**PABPC1L2A – Polyadenylate-binding protein 1-like 2 in Homo sapiens**

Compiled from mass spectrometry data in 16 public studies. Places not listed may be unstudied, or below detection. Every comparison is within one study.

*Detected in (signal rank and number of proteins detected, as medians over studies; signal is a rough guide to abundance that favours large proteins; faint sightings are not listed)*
placenta | #650 of 2500 (1 study)
C-33 A cells | #500 of 1400 (1 study)
adrenal gland | #870 of 3600 (1 study)
seminal vesicle | #650 of 1800 (1 study)
tonsil | #730 of 2200 (1 study)
endometrium | #1100 of 4000 (1 study)
SiHa cells | #670 of 1400 (1 study)
parietal cortex | #1200 of 3700 (1 study)
prostate | #1000 of 2500 (1 study)
decidua | #910 of 1900 (1 study)
medulla oblongata | #1200 of 2900 (1 study)
tumor interstitial fluid | #1100 of 2200 (1 study)
appendix | #1000 of 2000 (1 study)
thyroid | #1100 of 2200 (1 study)
anus | #1200 of 2600 (1 study)
OECM-1 cells | #2100 of 6700 (1 study)
MO3.13 cells | #1200 of 2000 (1 study)
semen | #1200 of 1800 (1 study)
heart left ventricle | #1700 of 2500 (1 study)
frontal cortex | #2600 of 5300 (2 studies, 1000 to 4200)
prefrontal cortex | #4400 of 8500 (1 study)
white matter | #4500 of 6900 (1 study)
hippocampal graft (Homo sapiens with Mus musculus) | #5100 of 7600 (1 study)
iPSC-derived dopaminergic neurons | #6100 of 8800 (1 study)

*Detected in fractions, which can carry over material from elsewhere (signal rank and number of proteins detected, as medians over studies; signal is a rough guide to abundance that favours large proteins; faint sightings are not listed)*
HEK293T cells, microsomes | #330 of 6400 (1 study)

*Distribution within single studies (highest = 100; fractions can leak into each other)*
fractions of HEK293T cells: microsomes 100, whole 23, REEP5-positive ER membrane vesicles 21
fractions of HEK293T cells: microsomes 100, SEC61b-positive ER membrane vesicles 35, whole 27

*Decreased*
human KOLF2.1J iPSCs differentiated into neurons in culture; day 3 of neuronal differentiation vs undifferentiated iPSCs: 1.8x (n=5)
human KOLF2.1J iPSCs differentiated into neurons in culture; day 7 of neuronal differentiation vs undifferentiated iPSCs: 3x (n=5)
human KOLF2.1J iPSCs differentiated into neurons in culture; day 10 of neuronal differentiation vs undifferentiated iPSCs: 2.9x (n=5)
human KOLF2.1J iPSCs differentiated into neurons in culture; day 14 of neuronal differentiation vs undifferentiated iPSCs: 2.6x (n=5); this study has 2 more such comparisons

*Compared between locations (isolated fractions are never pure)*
human HEK293T cells expressing cleavable epitope-tagged REEP5; microsomes vs cell lysate: 4x higher (n=3)
human HEK293T cells expressing cleavable epitope-tagged SEC61b; microsomes vs cell lysate: 3.6x higher (n=3)

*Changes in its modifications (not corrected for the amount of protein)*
S181 and/or T182 and/or S183 phosphorylation (Q5JQF8): human pluripotent stem cells differentiating into cerebral organoids; 8 days vs 0 min of differentiation: 1.6x lower (n=4)